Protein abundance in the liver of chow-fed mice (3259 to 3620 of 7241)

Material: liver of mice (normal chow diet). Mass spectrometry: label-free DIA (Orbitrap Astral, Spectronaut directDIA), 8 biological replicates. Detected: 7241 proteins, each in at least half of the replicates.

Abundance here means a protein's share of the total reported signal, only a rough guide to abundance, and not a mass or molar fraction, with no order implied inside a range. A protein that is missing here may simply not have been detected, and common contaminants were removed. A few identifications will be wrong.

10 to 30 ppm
• Abca1
• Abhd15
• Ablim3
• Adck1
• Adprh
• Akap13
• Akt1
• Alg3
• Alkbh5
• Als2
• Ankzf1
• Appl1
• Arhgap5
• Arih2
• Arrb1
• Arvcf
• Atg12
• Atg5
• Atp6v1d
• Atp9a
• Baiap2l1
• Bcl2l1
• Bin1
• Bltp3b
• Bnip1
• Bri3bp
• Brox
• C1s1
• C8b
• Camk1
• Capns1
• Carnmt1
• Cars2
• Ccdc124
• Ccdc167
• Ccdc6
• Ccdc93
• Ccnk
• Cd151
• Cd81
• Cda
• Cdc34
• Cdc73
• Cdk11b
• Cdk2
• Cdk5
• Cdk6
• Cdk9
• Cdkn2aip
• Celf1
• Celsr3
• Cfi
• Chd2
• Chmp2a
• Chmp7
• Chn2
• Ciao2a
• Ciao2b
• Ciao3
• Cldn1
• Cmtr1
• Cnot7
• Cnp
• Cog5
• Cog6
• Commd4
• Cpb2
• Creld2
• Cstf1
• Ctbp1
• Ctso
• Dapk1
• Dars2
• Dcun1d1
• Ddah2
• Dennd10
• Derl3
• Dgat2
• Dipk2a
• Dmtn
• Dnajb1
• Dnajb2
• Dnajc10
• Dpy30
• Dr1
• Drap1
• Dst
• Ece1
• Eif2b1
• Eif2d
• Eif4e2
• Elmod2
• Emilin1
• Epm2a
• Epm2aip1
• Epn1
• Ergic3
• Eri1
• Esrp2
• Exosc8
• F5
• Faf1
• Fam91a1
• Fars2
• Fkbp15
• Fkbp9
• Fto
• Fxr2
• Fyco1
• Gabarapl2
• Gabpa
• Gca
• Gid8
• Gls
• Glyr1
• Gnpat
• Gopc
• Gpcpd1
• Gpr182
• Grb7
• Gtpbp4
• Guf1
• Guk1
• Hdac2
• Hip1r
• Hmox1
• Htt
• Ifrd2
• Igf2r
• Igkc
• Ik
• Ikbkb
• Irf2bpl
• Isca1
• Iscu
• Itga8
• Itgal
• Itgav
• Itm2b
• Kdelr1
• Kdm1a
• Khdrbs3
• Klc4
• Lamc2
• Lamtor2
• Lamtor4
• Larp4b
• Lars2
• Lcat
• Lnpep
• Lpin1
• Lysmd3
• M6pr
• Map1s
• Map2k4
• Map3k6
• Mapkapk3
• Mapre3
• Marcks
• Mboat7
• Mcfd2
• Mmgt1
• Mocs2
• Mpdz
• Mrpl32
• Mrps26
• Mrto4
• Msrb1
• Msrb2
• Mtfr1l
• Mthfs
• Mtnd5
• Mtus1
• Mup17
• Mycbp2
• Myh1
• Myl9
• Naa10
• Naa35
• Naaa
• Nanp
• Napsa
• Nbea
• Nckipsd
• Ndrg1
• Ngef
• Nid1
• Nmt2
• Npc2
• Ntpcr
• Nubp2
• Nudcd1
• Nudcd2
• Numa1
• Nup160
• Nup37
• Nxf1
• Orm2
• Os9
• Otulin
• Oxa1l
• Oxnad1
• Oxr1
• Pakap
• Pank1
• Pars2
• Pck2
• Pdcd2
• Pdcl
• Pds5b
• Pelo
• Pex11b
• Pgam5
• Phldb2
• Phykpl
• Pigk
• Pin4
• Pip4k2b
• Pip4k2c
• Pkn1
• Pla2g6
• Plekha6
• Plin5
• Plscr3
• Plvap
• Plxnb1
• Polr1c
• Ppfibp1
• Ppp2r1b
• Prkd3
• Prorsd1
• Prrc2c
• Ptcd2
• Ptges3
• Ptpn23
• Ptpra
• Ptprc
• Rab17
• Rabac1
• Rabep1
• Rabgap1l
• Rabggtb
• Rac2
• Rap2c
• Rbm12
• Rbm43
• Rcn2
• Rdh10
• Rdh13
• Relch
• Rgl3
• Rheb
• Rhog
• Rmc1
• Rock2
• Rpa1
• Rpap3
• Rpp25l
• Rpp30
• Rraga
• Rsl1d1
• RtcA
• Rwdd4
• Rxra
• S100a6
• Scaf4
• Scamp1
• Sco1
• Sco2
• Sdhaf2
• Sec22a
• Secisbp2
• Sel1l
• Septin8
• Serpina1e
• Sgk3
• Sh3gl1
• Shfl
• Siae
• Sidt2
• Sil1
• Slc16a7
• Slc22a7
• Slc30a1
• Slc39a11
• Slc44a1
• Slc66a2
• Smarca2
• Smarca4
• Smarca5
• Smarce1
• Smc3
• Smchd1
• Smurf2
• Snap29
• Snrpf
• Snx1
• Snx27
• Son
• Sorbs3
• Srpk2
• Srrm2
• Srsf9
• St3gal5
• Stard4
• Stat6
• Strip1
• Strn3
• Stx16
• Stx17
• Supt5h
• Taf1
• Tap2
• Tbc1d8b
• Tbca
• Tbcd
• Tcea3
• Tcn2
• Tex264
• Thoc1
• Thoc3
• Thumpd1
• Tial1
• Timm23
• Tmem86b
• Tnpo2
• Tom1l1
• Tor1b
• Tpm2
• Trappc2
• Triap1
• Tstd3
• Tti1
• Tut7
• Uba7
• Ubac2
• Ube2b
• Ube2g2
• Ube2r2
• Ube4b
• Ubl4a
• Ublcp1
• Uqcc3
• Use1
• Usp19
• Usp8
• Vma21
• Vps11
• Vps13a
• Vps28
• Vrk1
• Vrk3
• Wbp2
• Wdr26
• Wdr43
• Xpo5
• Yap1
• Yes1
• Yipf4
• Zfand2b
• Znfx1
• Znrd2